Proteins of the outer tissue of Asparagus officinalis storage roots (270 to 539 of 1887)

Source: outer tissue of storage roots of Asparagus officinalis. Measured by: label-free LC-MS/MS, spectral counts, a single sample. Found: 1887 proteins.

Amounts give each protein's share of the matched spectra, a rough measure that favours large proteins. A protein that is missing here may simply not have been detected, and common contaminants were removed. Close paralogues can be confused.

• remorin-like (1150699368) | 0.089%
• dihydrolipoyllysine-residue acetyltransferase component 2 of pyruvate dehydrogenase complex, mitochondrial-like (1150732552) | 0.088%
• FAM10 family protein At4g22670 (1150746793) | 0.088%
• uncharacterized protein LOC109829216 (1150681536) | 0.087%
• 5-methyltetrahydropteroyltriglutamate--homocysteine methyltransferase 2-like isoform X3 (1150715672) | 0.087%
• villin-5-like isoform X1 (1150710518) | 0.087%
• T-complex protein 1 subunit gamma (1150672220) | 0.087%
• 60S ribosomal protein L12 (1150677581) | 0.087%
• eukaryotic translation initiation factor 3 subunit C (1150689354) | 0.086%
• ribulose bisphosphate carboxylase small chain clone 512-like (1150707981) | 0.086%
• glutamate--cysteine ligase, chloroplastic (1150731547) | 0.086%
• RGG repeats nuclear RNA binding protein A-like (1150709108) | 0.085%
• aspartate--tRNA ligase 2, cytoplasmic-like (1150672820) | 0.085%
• nucleosome assembly protein 1 (1150679951) | 0.085%
• NADH dehydrogenase [ubiquinone] iron-sulfur protein 1, mitochondrial (1150738761) | 0.085%
• photosynthetic NDH subunit of lumenal location 5, chloroplastic-like, partial (1150742436) | 0.085%
• 8-hydroxygeraniol dehydrogenase-like (1150717025) | 0.085%
• importin subunit alpha-1a-like (1150725232) | 0.084%
• IAA-amino acid hydrolase ILR1-like 1 (1150706877) | 0.084%
• ERBB-3 BINDING PROTEIN 1-like (1150683028) | 0.083%
• 40S ribosomal protein S15a (1150686911) | 0.083%
• stress-related protein-like isoform X1 (1150687356) | 0.082%
• uncharacterized protein LOC109824828 (1150745836) | 0.082%
• thiamine thiazole synthase 1, chloroplastic-like (1150694907) | 0.082%
• hexokinase-2-like (1150708516) | 0.082%
• 14-3-3-like protein D isoform X2 (1150678480) | 0.082%
• 20 kDa chaperonin, chloroplastic-like (1150723248) | 0.081%
• uncharacterized protein LOC109841376 (1150710575) | 0.081%
• quinone oxidoreductase PIG3-like (1150719366) | 0.081%
• probable L-ascorbate peroxidase 6, chloroplastic (1150683939) | 0.08%
• 60S ribosomal protein L18-3 (1150741417) | 0.08%
• 40S ribosomal protein Sa-2-like (1150727491) | 0.08%
• coatomer subunit delta-1-like (1150712630) | 0.08%
• probable protein disulfide-isomerase A6 (1150734246) | 0.079%
• ubiquitin-activating enzyme E1 1-like (1150734274) | 0.079%
• elongation factor 1-gamma 2-like (1150724963) | 0.079%
• universal stress protein PHOS32-like (1150694863) | 0.079%
• 3-oxoacyl-[acyl-carrier-protein] synthase I, chloroplastic-like (1150711280) | 0.078%
• mitochondrial outer membrane protein porin 5-like (1150741635) | 0.078%
• UDP-glucuronic acid decarboxylase 6-like (1150725927) | 0.078%
• uncharacterized protein LOC109831487 (1150686429) | 0.077%
• ras-related protein RABE1c-like (1150682822) | 0.077%
• acyl-CoA-binding protein (1150699510) | 0.077%
• pyruvate decarboxylase 2-like (1150714906) | 0.077%
• L-ascorbate oxidase homolog (1150746809) | 0.077%
• eukaryotic peptide chain release factor GTP-binding subunit ERF3A isoform X1 (1150719437) | 0.077%
• probable L-ascorbate peroxidase 4 (1150725445) | 0.077%
• 60S ribosomal protein L11-like (1150680753) | 0.076%
• T-complex protein 1 subunit eta-like (1150734306) | 0.076%
• histone H2B.11-like (1150727233) | 0.076%
• 60S ribosomal protein L28-1-like (1150676342) | 0.076%
• importin subunit alpha-2-like (1150687477) | 0.076%
• 17.3 kDa class I heat shock protein-like (1150675566) | 0.075%
• prohibitin-1, mitochondrial-like (1150683794) | 0.075%
• cysteine protease XCP1-like (1150715116) | 0.075%
• cysteine proteinase inhibitor 12-like isoform X1 (1150715281) | 0.075%
• ruBisCO large subunit-binding protein subunit beta, chloroplastic (1150699434) | 0.074%
• biotin carboxylase 1, chloroplastic-like (1150717773) | 0.074%
• nucleoside diphosphate kinase 1 (1150747594) | 0.074%
• 60S ribosomal protein L24 (1150686555) | 0.074%
• 22.7 kDa class IV heat shock protein-like (1150745675) | 0.074%
• UPF0160 protein-like (1150701548) | 0.074%
• 2-Cys peroxiredoxin BAS1, chloroplastic-like (1150699131) | 0.074%
• trans-cinnamate 4-monooxygenase-like (1150721529) | 0.074%
• carbamoyl-phosphate synthase large chain, chloroplastic (1150693170) | 0.074%
• xylose isomerase-like (1150724498) | 0.074%
• mitochondrial phosphate carrier protein 3, mitochondrial-like (1150700685) | 0.074%
• remorin-like (1150746805) | 0.073%
• phosphoglycerate kinase, chloroplastic (1150691324) | 0.073%
• succinate-semialdehyde dehydrogenase, mitochondrial (1150717654) | 0.073%
• sucrose synthase 2-like (1150735494) | 0.073%
• universal stress protein PHOS32 (1150727937) | 0.073%
• uncharacterized protein LOC109839475 (1150705496) | 0.072%
• cysteine desulfurase, mitochondrial (1150690701) | 0.072%
• uncharacterized protein LOC109829822 (1150682584) | 0.072%
• 40S ribosomal protein S8 (1150724574) | 0.072%
• 26S protease regulatory subunit 7A (1150688856) | 0.072%
• copper transport protein ATX1-like isoform X1 (1150744702) | 0.072%
• uncharacterized protein LOC109826187 (1150749269) | 0.072%
• dehydrin Rab15-like (1150673209) | 0.072%
• hydroxyacylglutathione hydrolase cytoplasmic (1150712751) | 0.072%
• gamma carbonic anhydrase 1, mitochondrial-like (1150728128) | 0.072%
• pyruvate dehydrogenase E1 component subunit beta-1, mitochondrial-like (1150744371) | 0.072%
• 14-3-3 protein 9-like isoform X1 (1150676665) | 0.072%
• clavaminate synthase-like protein At3g21360 (1150730145) | 0.071%
• cytochrome P450 90B1-like (1150690507) | 0.071%
• ankyrin repeat domain-containing protein 2A-like (1150746518) | 0.071%
• heat shock cognate 70 kDa protein 2 (1150712724) | 0.071%
• 60S ribosomal protein L10 (1150735307) | 0.071%
• eukaryotic translation initiation factor 3 subunit G-B-like isoform X1 (1150718361) | 0.07%
• 40S ribosomal protein S18 (1150728016) | 0.07%
• 60S ribosomal protein L7a-1-like (1150700609) | 0.07%
• sorbitol dehydrogenase (1150679042) | 0.07%
• ferredoxin--nitrite reductase, chloroplastic, partial (1150720932) | 0.07%
• 60S ribosomal protein L32-1-like (1150701573) | 0.07%
• heterogeneous nuclear ribonucleoprotein 1-like (1150672888) | 0.07%
• cell division cycle protein 48 homolog (1150673339) | 0.07%
• 26S proteasome non-ATPase regulatory subunit 1 homolog A-like (1150689532) | 0.069%
• coatomer subunit beta-1-like (1150710546) | 0.069%
• dynamin-2A-like (1150709689) | 0.069%
• 40S ribosomal protein S20-1-like (1150678404) | 0.069%
• ATP synthase subunit gamma, mitochondrial-like (1150693312) | 0.069%
• probable sucrose-phosphate synthase 2 (1150700275) | 0.069%
• histone deacetylase HDT2-like (1150675701) | 0.069%
• uncharacterized protein At2g27730, mitochondrial (1150748727) | 0.068%
• S-formylglutathione hydrolase-like isoform X1 (1150726860) | 0.068%
• phytepsin-like isoform X1 (1150714932) | 0.068%
• heat shock protein 90-5, chloroplastic (1150714246) | 0.068%
• dihydrolipoyllysine-residue succinyltransferase component of 2-oxoglutarate dehydrogenase complex 1, mitochondrial-like (1150684805) | 0.068%
• farnesyl pyrophosphate synthase 1-like (1150685106) | 0.067%
• 40S ribosomal protein S13 (1150678410) | 0.067%
• NAD(P)H dehydrogenase (quinone) FQR1-like (1150718881) | 0.067%
• protein DJ-1 homolog B isoform X2 (1150680346) | 0.066%
• cytochrome c1-2, heme protein, mitochondrial isoform X1 (1150709803) | 0.065%
• dihydroxy-acid dehydratase, chloroplastic (1150725692) | 0.065%
• cysteine proteinase inhibitor 12-like, partial (1150726235) | 0.065%
• reticulon-like protein B4 (1150676534) | 0.065%
• ketol-acid reductoisomerase, chloroplastic-like (1150708707) | 0.065%
• NADH dehydrogenase [ubiquinone] flavoprotein 1, mitochondrial (1150719877) | 0.064%
• putative glucose-6-phosphate 1-epimerase (1150707925) | 0.064%
• 26S proteasome non-ATPase regulatory subunit 2 homolog A-like (1150749433) | 0.064%
• RGG repeats nuclear RNA binding protein A-like (1150679530) | 0.063%
• mitochondrial outer membrane protein porin 1-like (1150737286) | 0.063%
• T-complex protein 1 subunit zeta 1 (1150733927) | 0.063%
• succinate--CoA ligase (1150707608) | 0.063%
• protein BOBBER 1-like (1150729428) | 0.063%
• isocitrate dehydrogenase (1150744632) | 0.062%
• RAN GTPase-activating protein 1 (1150721581) | 0.062%
• 40S ribosomal protein S9-2-like (1150746312) | 0.062%
• methyl-CpG-binding domain-containing protein 10-like (1150723781) | 0.062%
• heterogeneous nuclear ribonucleoprotein 1-like (1150677408) | 0.062%
• probable sucrose-phosphate synthase 1 (1150709971) | 0.062%
• 26S protease regulatory subunit S10B homolog B (1150676489) | 0.062%
• TPR repeat-containing thioredoxin TDX isoform X1 (1150736050) | 0.062%
• stress-response A/B barrel domain-containing protein HS1-like (1150740020) | 0.062%
• probable phospholipid hydroperoxide glutathione peroxidase (1150699563) | 0.061%
• coatomer subunit beta'-1-like (1150679462) | 0.061%
• dihydrolipoyllysine-residue acetyltransferase component 2 of pyruvate dehydrogenase complex, mitochondrial-like isoform X1 (1150747847) | 0.061%
• citrate synthase 4, mitochondrial-like (1150735858) | 0.061%
• acylamino-acid-releasing enzyme 1-like isoform X1 (1150741585) | 0.06%
• probable aquaporin PIP1-2 (1150724379) | 0.06%
• galactokinase (1150734913) | 0.06%
• pyrophosphate--fructose 6-phosphate 1-phosphotransferase subunit alpha-like isoform X2 (1150709530) | 0.06%
• legumin B-like (1150727495) | 0.06%
• 60S ribosomal protein L23 (1150710208) | 0.06%
• glutathione S-transferase 3-like (1150668763) | 0.06%
• activator of 90 kDa heat shock protein ATPase homolog (1150736540) | 0.059%
• bifunctional protein FolD 2 (1150736560) | 0.059%
• chaperone protein dnaJ 10-like (1150676491) | 0.059%
• superoxide dismutase (1150713619) | 0.059%
• 2-hydroxyacyl-CoA lyase (1150681176) | 0.059%
• proteasome subunit alpha type-3-like (1150735704) | 0.059%
• uncharacterized protein LOC109839225 (1150705011) | 0.058%
• hypersensitive-induced response protein 1 (1150696490) | 0.058%
• cinnamoyl-CoA reductase 1-like (1150735533) | 0.058%
• eukaryotic translation initiation factor 2 subunit gamma-like (1150724946) | 0.058%
• uncharacterized protein LOC109841023 (1150709617) | 0.058%
• glutamate dehydrogenase 1, mitochondrial (1150690093) | 0.057%
• glycine cleavage system H protein 2, mitochondrial-like (1150719561) | 0.057%
• catalase isozyme 1 (1150746204) | 0.057%
• vesicle-fusing ATPase-like (1150693172) | 0.057%
• elongation factor 1-beta-like (1150726774) | 0.057%
• aspartate aminotransferase, mitochondrial (1150678814) | 0.057%
• peptidyl-prolyl cis-trans isomerase CYP19-3-like isoform X2 (1150677217) | 0.057%
• UDP-glucose 6-dehydrogenase 4-like (1150726607) | 0.057%
• binding partner of ACD11 1-like isoform X1 (1150700431) | 0.057%
• membrane steroid-binding protein 2-like (1150699230) | 0.057%
• farnesyl pyrophosphate synthase 1-like (1150725281) | 0.057%
• cytochrome b5 (1150705754) | 0.057%
• citrate synthase, glyoxysomal-like (1150668584) | 0.056%
• NAD-dependent malic enzyme 59 kDa isoform, mitochondrial (1150699251) | 0.056%
• 40S ribosomal protein S20-2-like (1150699897) | 0.056%
• arginine--tRNA ligase, cytoplasmic-like isoform X1 (1150714870) | 0.056%
• obg-like ATPase 1 (1150734012) | 0.056%
• V-type proton ATPase subunit a2-like (1150746053) | 0.056%
• 18.1 kDa class I heat shock protein-like (1150681510) | 0.056%
• nucleoside diphosphate kinase 2, chloroplastic (1150698791) | 0.056%
• methylmalonate-semialdehyde dehydrogenase [acylating], mitochondrial-like (1150692594) | 0.056%
• uridine 5'-monophosphate synthase (1150727142) | 0.056%
• adenylate kinase 4 (1150733979) | 0.055%
• probable Xaa-Pro aminopeptidase P (1150732468) | 0.055%
• eukaryotic translation initiation factor 3 subunit I-like (1150689320) | 0.055%
• ubiquitin-conjugating enzyme E2 variant 1C (1150734367) | 0.055%
• polyadenylate-binding protein 8-like (1150709882) | 0.055%
• dolichyl-diphosphooligosaccharide--protein glycosyltransferase subunit STT3B (1150725138) | 0.055%
• 40S ribosomal protein S25-2 (1150699060) | 0.055%
• cytochrome c oxidase subunit 5b-1, mitochondrial-like (1150696560) | 0.055%
• probable 26S proteasome non-ATPase regulatory subunit 3 (1150743626) | 0.054%
• eukaryotic peptide chain release factor subunit 1-3-like (1150692231) | 0.054%
• 2-dehydro-3-deoxyphosphooctonate aldolase (1150669041) | 0.054%
• universal stress protein A-like protein isoform X1 (1150680759) | 0.054%
• nodal modulator 3 (1150728663) | 0.054%
• heat shock 70 kDa protein 17 isoform X1 (1150716345) | 0.054%
• enhancer of mRNA-decapping protein 4-like (1150707192) | 0.054%
• uncharacterized protein LOC109843561 (1150714892) | 0.053%
• 26S protease regulatory subunit 6A homolog (1150734014) | 0.053%
• alcohol dehydrogenase class-3 (1150725423) | 0.053%
• enoyl-[acyl-carrier-protein] reductase (1150672290) | 0.053%
• uncharacterized protein LOC109824239 (1150678928) | 0.053%
• fasciclin-like arabinogalactan protein 8 (1150702371) | 0.053%
• heat shock 70 kDa protein 15-like isoform X1 (1150721391) | 0.052%
• nucleoside diphosphate kinase III, chloroplastic/mitochondrial (1150711852) | 0.052%
• oryzain gamma chain-like (1150717299) | 0.052%
• 3-hydroxyisobutyryl-CoA hydrolase-like protein 3, mitochondrial (1150735741) | 0.052%
• histidine--tRNA ligase, cytoplasmic-like isoform X1 (1150678585) | 0.052%
• transmembrane emp24 domain-containing protein p24delta9-like (1150726652) | 0.052%
• proteasome subunit alpha type-1-A-like (1150716117) | 0.052%
• probable NADH dehydrogenase [ubiquinone] 1 alpha subcomplex subunit 5, mitochondrial (1150712749) | 0.052%
• beta-glucosidase 24-like isoform X3 (1150745456) | 0.052%
• late embryogenesis abundant protein D-29-like (1150747828) | 0.052%
• tubulin beta-2 chain-like (1150699534) | 0.052%
• probable cinnamyl alcohol dehydrogenase (1150709830) | 0.051%
• elongation factor 1-delta-like (1150733652) | 0.051%
• 3-phosphoshikimate 1-carboxyvinyltransferase 2-like (1150678402) | 0.051%
• ERBB-3 BINDING PROTEIN 1-like (1150712999) | 0.051%
• uncharacterized protein LOC109844154 (1150716147) | 0.051%
• trifunctional UDP-glucose 4,6-dehydratase/UDP-4-keto-6-deoxy-D-glucose 3,5-epimerase/UDP-4-keto-L-rhamnose-reductase RHM1 (1150678707) | 0.051%
• phosphoserine aminotransferase 2, chloroplastic-like (1150715695) | 0.051%
• fructose-bisphosphate aldolase 1, cytoplasmic-like (1150746308) | 0.051%
• ubiquitin-conjugating enzyme E2 36 (1150676663) | 0.051%
• oryzain alpha chain-like (1150675970) | 0.051%
• 14-3-3-like protein (1150692411) | 0.051%
• NADH dehydrogenase [ubiquinone] 1 alpha subcomplex subunit 6 (1150727760) | 0.051%
• beta-fructofuranosidase, insoluble isoenzyme 3-like (1150742863) | 0.051%
• proteasome subunit alpha type-6 (1150716587) | 0.051%
• dolichyl-diphosphooligosaccharide--protein glycosyltransferase 48 kDa subunit-like isoform X3 (1150691421) | 0.051%
• 40S ribosomal protein S15-like isoform X2 (1150690316) | 0.05%
• glycine dehydrogenase (decarboxylating), mitochondrial (1150739877) | 0.05%
• ras-related protein RIC2 (1150717011) | 0.05%
• vacuolar-processing enzyme-like (1150709025) | 0.05%
• pyruvate kinase, cytosolic isozyme-like (1150747081) | 0.05%
• phosphoenolpyruvate carboxylase 2 (1150706382) | 0.05%
• aldehyde dehydrogenase family 7 member A1 (1150718397) | 0.05%
• alpha-L-arabinofuranosidase 1-like isoform X1 (1150686119) | 0.05%
• mannose-specific lectin-like (1150731289) | 0.05%
• uncharacterized protein LOC109848173 (1150724638) | 0.049%
• subtilisin-like protease SBT3.8 isoform X1 (1150699915) | 0.049%
• argininosuccinate synthase, chloroplastic-like isoform X2 (1150717145) | 0.049%
• triosephosphate isomerase, chloroplastic (1150732984) | 0.049%
• cathepsin B-like (1150687774) | 0.049%
• HMG1/2-like protein (1150678014) | 0.049%
• subtilisin-like protease SBT1.7 (1150749764) | 0.049%
• aspartyl protease 25-like (1150695399) | 0.049%
• trans-resveratrol di-O-methyltransferase-like (1150746958) | 0.049%
• cysteine synthase-like (1150683647) | 0.049%
• profilin (1150676317) | 0.048%
• eukaryotic translation initiation factor 5B-like (1150700762) | 0.048%
• DNA-binding protein DDB_G0278111 (1150676518) | 0.048%
• glutathione S-transferase T1-like (1150699556) | 0.047%
• soluble inorganic pyrophosphatase-like (1150684115) | 0.047%
• eukaryotic translation initiation factor 5A-2-like (1150672504) | 0.047%
• ubiquitin carboxyl-terminal hydrolase 7-like (1150709051) | 0.047%
• sucrose synthase 2-like (1150707110) | 0.047%
• chaperone protein ClpC1, chloroplastic (1150700704) | 0.047%
• 26S proteasome non-ATPase regulatory subunit 7 homolog A-like (1150682471) | 0.047%
• ornithine carbamoyltransferase, chloroplastic (1150680621) | 0.047%
• D-amino-acid transaminase, chloroplastic-like isoform X1 (1150668625) | 0.047%
• uncharacterized protein LOC109837145 isoform X1 (1150700041) | 0.047%
• heat shock protein 90-6, mitochondrial-like (1150724181) | 0.047%
• proteasome subunit alpha type-2-A (1150736575) | 0.046%
• transmembrane 9 superfamily member 7-like (1150696303) | 0.046%
• 26S proteasome non-ATPase regulatory subunit 6 (1150684433) | 0.046%
• proline--tRNA ligase, cytoplasmic isoform X1 (1150687701) | 0.046%
• cysteine synthase isoform X1 (1150696878) | 0.046%
• 60S ribosomal protein L27a-2-like (1150695079) | 0.046%
• uncharacterized protein LOC109847790 (1150676516) | 0.046%
• superoxide dismutase (1150698272) | 0.046%
• nuclear transport factor 2-like (1150684691) | 0.046%
• eukaryotic translation initiation factor 2 subunit alpha homolog (1150676739) | 0.045%
• alanine--glyoxylate aminotransferase 2 homolog 1, mitochondrial, partial (1150692810) | 0.045%